# Pseudomonas phage phiKZ PHIKZ070 (Q8SD92)

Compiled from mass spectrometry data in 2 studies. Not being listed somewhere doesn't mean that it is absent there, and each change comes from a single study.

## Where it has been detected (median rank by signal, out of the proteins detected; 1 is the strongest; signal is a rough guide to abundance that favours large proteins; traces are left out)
* cultured cells (Pseudomonas aeruginosa with Pseudomonas phage phiKZ)  no. 380 of 3000 (2 studies, 260 to 490)

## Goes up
* Pseudomonas aeruginosa cells grown in culture; phiKZ infection (5 min) vs uninfected, without Juk: 6.8× (n=3)

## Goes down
* Pseudomonas aeruginosa cells grown in culture; Juk-expressing vs Juk-lacking cells, both infected with phiKZ for 5 min: 5.5× (n=3)